Title: Rhodotorula toruloides RHTO_03733 – Importin subunit beta-1

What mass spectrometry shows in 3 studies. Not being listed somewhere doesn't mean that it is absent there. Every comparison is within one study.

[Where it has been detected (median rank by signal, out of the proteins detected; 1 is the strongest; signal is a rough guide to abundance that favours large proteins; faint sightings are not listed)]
* cultured cells: rank 530 of 2800 (3 studies, 450 to 620)

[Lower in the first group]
* 120 h stationary phase vs 48 h exponential phase [Rhodotorula toruloides cells grown on xylose in batch bioreactors]: 1.8x (n=3)
* 168 h late stationary phase vs 48 h exponential phase [Rhodotorula toruloides cells grown on xylose in batch bioreactors]: 1.5x (n=3)